== ATP6V0A1 (V-type proton ATPase subunit a) in Chlorocebus sabaeus ==

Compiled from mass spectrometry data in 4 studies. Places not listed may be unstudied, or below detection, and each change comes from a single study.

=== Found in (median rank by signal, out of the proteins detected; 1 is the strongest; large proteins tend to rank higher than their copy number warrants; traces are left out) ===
- Vero E6 cells (Chlorocebus sabaeus with Severe acute respiratory syndrome coronavirus 2)  rank 1000 of 4400 (3 studies, 940 to 1400)
- Vero E6 cells  rank 1200 of 5100 (2 studies, 1000 to 1400)
- COS-7 cells  rank 1600 of 7900 (1 study)